Title: Drosophila melanogaster GEO08227p1 (Npc2h)

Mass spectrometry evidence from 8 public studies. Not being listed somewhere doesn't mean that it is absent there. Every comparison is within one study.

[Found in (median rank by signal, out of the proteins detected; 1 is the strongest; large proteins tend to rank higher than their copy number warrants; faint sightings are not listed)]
- head [#1500 of 5300 (3 studies, 1500 to 2900)]
- whole body [#1700 of 4900 (2 studies, 1400 to 2100)]
- testis [#2700 of 5700 (1 study)]
- prepupa [#4600 of 6900 (1 study)]

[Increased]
- indirect flight muscles of adult Drosophila melanogaster | salm knockdown vs wild type | 3× (n=2)

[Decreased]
- dissected guts of adult male Drosophila melanogaster | P. entomophila infection (6 h) vs uninfected | 2.2× (n=5)

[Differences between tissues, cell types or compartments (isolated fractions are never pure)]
- Drosophila melanogaster | jump muscle vs flight muscle | 2.8× higher (n=2)